## BRCA1-associated protein (Brap), Mus musculus [Q99MP8]

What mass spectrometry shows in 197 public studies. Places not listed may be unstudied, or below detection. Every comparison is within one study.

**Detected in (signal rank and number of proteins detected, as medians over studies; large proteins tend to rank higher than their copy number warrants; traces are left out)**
• γδT17 cells: rank 1400 of 6100 (1 study)
• spermatocytes: rank 1800 of 7000 (1 study)
• dorsal root ganglion: rank 2000 of 7900 (3 studies, 1800 to 2200)
• immortalized macrophages: rank 2000 of 4900 (1 study)
• embryo head: rank 2600 of 7400 (1 study)
• 1-cell embryo: rank 1500 of 2500 (1 study)
• NSC-34 cells: rank 2500 of 6300 (1 study)
• morula: rank 1800 of 3300 (1 study)
• late 1-cell embryo: rank 2400 of 5200 (2 studies, 2100 to 2800)
• cortical astrocytes: rank 2700 of 6500 (1 study)
• MII oocytes: rank 2500 of 5200 (2 studies, 2300 to 2600)
• B16-F10 cells: rank 2900 of 7400 (1 study)
• late 2-cell embryo: rank 2500 of 5200 (2 studies, 2000 to 2900)
• N9 microglia: rank 2700 of 6300 (1 study)
• naive CD4+ T cells: rank 2300 of 4500 (1 study)
• podocytes: rank 3100 of 7400 (1 study)
• cortical neurons: rank 3000 of 6700 (2 studies, 2700 to 3300)
• liver: rank 2800 of 5700 (37 studies, middle half 2600 to 3400)
• peripheral nerve: rank 2000 of 2900 (1 study)
• oocytes: rank 2300 of 3600 (2 studies, 2200 to 2400)
• cortical neurons (Mus musculus with West Nile virus): rank 2700 of 4800 (1 study)
• kidney tubules: rank 2900 of 5600 (1 study)
• full-grown oocytes: rank 2500 of 4200 (1 study)
• bone marrow-derived macrophages: rank 3100 of 6500 (3 studies, 2600 to 4300)
• hippocampal neurons: rank 3500 of 8000 (1 study)
• sciatic nerve: rank 3200 of 6400 (5 studies, 2000 to 4600)
• Th17 cells: rank 3100 of 6000 (1 study)
• neuroblastoma tumor: rank 3600 of 8200 (2 studies, 3000 to 4200)
• pancreas: rank 3600 of 7900 (1 study)
• spinal cord macrophages: rank 3700 of 8400 (1 study)
• heart: rank 3100 of 5900 (3 studies, 3000 to 3800)
• IMG microglial cells: rank 3700 of 8100 (1 study)
• Th2 cells: rank 3500 of 7200 (2 studies, 3400 to 3600)
• round spermatids: rank 3300 of 6100 (2 studies, 3100 to 3400)
• Hepa 1-6 cells: rank 3700 of 7800 (1 study)
• spermatogonia: rank 3600 of 7300 (1 study)
• B cells: rank 3500 of 6800 (2 studies, 3300 to 3600)
• mini-oocytes: rank 3400 of 6000 (1 study)
• activated CD4+ T cells: rank 2900 of 4400 (1 study)
• stomach: rank 3800 of 7700 (1 study)
• embryonic cerebral cortex: rank 3400 of 6200 (2 studies, 3200 to 3600)
• preMegE bone marrow progenitors: rank 2900 of 4200 (1 study)
• blood progenitor cells: rank 4000 of 8300 (1 study)
• Neuro-2a cells: rank 3800 of 7200 (2 studies, 2700 to 4900)
• brown adipose tissue: rank 3500 of 6000 (4 studies, 3100 to 4100)
• glomeruli: rank 4500 of 9700 (1 study)
• fibroblasts: rank 4000 of 7900 (1 study)
• peritoneal macrophages: rank 3800 of 6800 (1 study)
• ML-1 cells: rank 3800 of 7000 (1 study)
• thalamus: rank 4300 of 8800 (1 study)
• E0771 cells: rank 3600 of 6000 (1 study)
• spinal cord: rank 3800 of 6900 (1 study)
• microglia: rank 4000 of 7400 (3 studies, 3800 to 4800)
• MutuDC cells: rank 3700 of 6400 (1 study)
• primary myoblasts: rank 3600 of 6000 (1 study)
• striatum: rank 4300 of 8300 (2 studies, 4200 to 4400)
• hippocampus: rank 3900 of 6700 (7 studies, 1800 to 4900)
• embryonic fibroblasts: rank 4000 of 6800 (9 studies, middle half 3300 to 4500)
• BV-2 cells: rank 4100 of 7100 (2 studies, 3000 to 5100)
• visceral adipose tissue: rank 4500 of 8700 (1 study)
• CD4+ T cells: rank 4100 of 7100 (5 studies, 3300 to 5200)
• immortalized bone marrow-derived macrophages: rank 3400 of 4900 (1 study)
• subcutaneous adipose tissue: rank 4600 of 8700 (1 study)
• cerebral cortex: rank 4000 of 6800 (3 studies, 3600 to 4600)
• testis: rank 4500 of 8400 (3 studies, 3500 to 5000)
• CD8+ T cells: rank 4100 of 7000 (8 studies, middle half 3800 to 4400)
• brain endothelial cells: rank 4200 of 7200 (1 study)
• activated splenocytes: rank 3500 of 5000 (1 study)
• embryonic stem cells: rank 4200 of 7200 (5 studies, 1900 to 5500)
• cytotoxic T cells: rank 4100 of 6700 (4 studies, 3600 to 4300)
• kidney: rank 4300 of 7400 (5 studies, 3600 to 4800)
• hepatocytes: rank 4400 of 7700 (2 studies, 3500 to 5400)
• colon epithelial cells: rank 4500 of 7700 (1 study)
• NIH-3T3 cells: rank 4200 of 6800 (2 studies, 4000 to 4400)
• lung adenocarcinoma cells: rank 3800 of 5500 (1 study)
• LM3 cells: rank 3900 of 5800 (1 study)
• paw skin: rank 4300 of 6900 (2 studies)
• small cell lung cancer cells: rank 3900 of 5700 (1 study)
• epididymal white adipose tissue: rank 4300 of 6700 (2 studies, 3800 to 4700)
• spleen: rank 4800 of 8300 (3 studies, 3500 to 5600)
• brain: rank 4600 of 7500 (6 studies, 2700 to 6300)
• ovary: rank 4800 of 7900 (1 study)
• pancreatic islets: rank 4900 of 8500 (2 studies, 4700 to 5200)
• cultured microglia: rank 4500 of 7000 (1 study)
• lung fibroblasts: rank 4500 of 7100 (1 study)
• splenic red pulp macrophages: rank 4300 of 6400 (1 study)
• retina: rank 4300 of 6100 (1 study)
• glomerulus: rank 4400 of 6300 (1 study)
• posterior presomitic mesoderm: rank 4700 of 7400 (1 study)
• anterior presomitic mesoderm: rank 4800 of 7500 (1 study)
• muscle stem cells: rank 4600 of 6900 (1 study)
• small intestine: rank 4600 of 6900 (1 study)
• C2C12 cells: rank 4800 of 7200 (1 study)
• lung: rank 5500 of 9400 (2 studies, 4800 to 6200)
• lymph node T cells: rank 4800 of 7000 (1 study)
• thoracic aorta: rank 5100 of 7900 (1 study)
• somites: rank 5000 of 7500 (1 study)
• spinal cord stem cell cultures: rank 5100 of 7700 (1 study)
• hepatoma cells: rank 6000 of 8600 (1 study)

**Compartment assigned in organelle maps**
• cytoplasm: liver

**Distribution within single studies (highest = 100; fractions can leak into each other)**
• dorsal root ganglion 100, sciatic nerve 51, paw skin 28, dorsal spinal cord 17

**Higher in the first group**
• CD8 T cells from spleen of mice | Ant2 knockout vs wild type | quantified only in Ant2 knockout (n=5)
• mouse kidney medullary (KM) cells | ethanol vs untreated, in Bbs4 knockout cells | quantified only in Bbs4 KO EtOH (n=3)
• liver of C57BL/6J mice | 4 weeks vs 1 week of age | 1.5x (n=10)
• mouse macrophages in culture | Neisseria OMVs (50 µg/mL, 24 h) vs PBS | 2.2x (n=3)
• oocytes isolated from mouse ovaries | postnatal day 15 vs day 10 | 1.6x (n=6)
• RAW264.7-Dox-Cas9 mouse macrophage cells with Cas9 induced by doxycycline | Psmb7 knockout vs ROSA control knockout, untreated | 1.5x (n=3)
• RAW264.7-Dox-Cas9 mouse macrophage cells with Cas9 induced by doxycycline | Psmb7 knockout vs ROSA control knockout, both stimulated with LPS | 1.7x (n=3)

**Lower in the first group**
• decellularized extracellular matrix of colon from mice | DSS colitis day 80 vs healthy | 6.6x (n=5)
• EpCAM+ colonic epithelial cells sorted from distal colon of C57BL/6 mice | wild-type C. rodentium-attached cells (6 dpi) vs uninfected | 1.3x (n=3)
• EpCAM+ colonic epithelial cells sorted from distal colon of C57BL/6 mice | CRM12 C. rodentium-attached cells (6 dpi) vs uninfected | 1.4x (n=3)
• mouse embryonic fibroblasts and early iPSC colonies during reprogramming with Yamanaka factors | CYLD-deficient vs wild-type, day 4 of reprogramming | 1.5x (n=3)
• immortalized bone-marrow-derived macrophages from mice | extracellular lipid IVa vs extracellular Kdo2-lipid A (1 ng/mL, 24 h) | 3.9x (n=3)
• kidney of adult male C57BL/6 mice | sepsis-associated acute kidney injury vs sepsis without kidney injury, both 24 h after LPS | 2.1x (n=6)
• livers of adult female mice after 24 h fasting | hepatocyte Tsc1 knockout with RagA GTP vs wild type | 1.7x (n=4)
• liver of mice | liver-specific Lonp1 knockout vs wild type | 1.5x (n=3)
• mouse embryonic fibroblast (MEF) cells | osmotic stress (sucrose 450 mosm/L, 24 h) vs control medium, both mock transfected | 1.6x (n=5)
• allograft tumors of mouse melanoma cells grown in C57BL/6 mice | Ndufs4 knockout vs non-targeting control | 1.3x (n=4)
• sorted male germ cells from mouse testis | early pachytene vs zygotene spermatocytes | 1.6x (n=3)

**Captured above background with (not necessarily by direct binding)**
• streptavidin pull-downs of BirA*-fusion proximity labeling in mouse embryonic fibroblasts (MEFs) | BirA*-Roquin-1 pull-down vs BirA* alone | 7.9x (n=4)
• pull-downs with biotinylated peptides from sciatic nerve axoplasm of mice | R4 peptide pull-down vs N4 control peptide pull-down | quantified only in R4 peptide (n=3)

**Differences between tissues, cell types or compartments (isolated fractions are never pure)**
• Mus musculus | dorsal spinal cord vs dorsal root ganglia | 5.8x lower (n=6)
• Mus musculus | kidney vs brain | 1.4x higher (n=2)
• Mus musculus | liver vs brain | 1.4x higher (n=2)
• Mus musculus nuclear extract | lung vs liver, ZT10 | 2.5x lower (n=3)
• mouse neural stem cells | nucleus vs cytosol | 2x lower (n=4)

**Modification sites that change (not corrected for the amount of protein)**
• S116 phosphorylation (Q99MP8): liver of mice | long-acting glucagon analogue vs vehicle, chow diet | 1.8x higher (n=4)